# Agtrap Type-1 angiotensin II receptor-associated protein, Rattus norvegicus [Q642A2]

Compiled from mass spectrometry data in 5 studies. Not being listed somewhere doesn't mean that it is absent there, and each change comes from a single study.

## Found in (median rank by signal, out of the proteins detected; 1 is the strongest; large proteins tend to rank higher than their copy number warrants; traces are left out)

kidney tubules — #530 of 5900 (1 study)
glomerulus — #930 of 6200 (1 study)
kidney — #1800 of 7600 (2 studies, 450 to 3200)
INS-1 cells — #3000 of 4600 (1 study)

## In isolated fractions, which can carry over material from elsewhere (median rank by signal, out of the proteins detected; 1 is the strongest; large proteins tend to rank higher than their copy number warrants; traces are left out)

brain, synaptic vesicles — #380 of 3200 (1 study)

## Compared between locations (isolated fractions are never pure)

tubules vs glomeruli, after ex vivo perifusion, in Rattus norvegicus: 2.3-fold higher (n=3)